## CD630_07230 – Dihydrolipoyl dehydrogenase, Clostridioides difficile

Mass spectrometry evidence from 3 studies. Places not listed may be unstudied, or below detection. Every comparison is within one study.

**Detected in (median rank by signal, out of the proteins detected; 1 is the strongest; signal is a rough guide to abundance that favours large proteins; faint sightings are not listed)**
- cultured cells; rank 920 of 1700 (2 studies, 770 to 1100)
- cultured cells (Clostridioides difficile with Agathobacter rectalis); rank 950 of 1700 (1 study)

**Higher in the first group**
- spores vs vegetative cells, in spores of Clostridioides difficile 630 vs vegetative cells of Clostridioides difficile 630 grown in culture: 88-fold (n=3)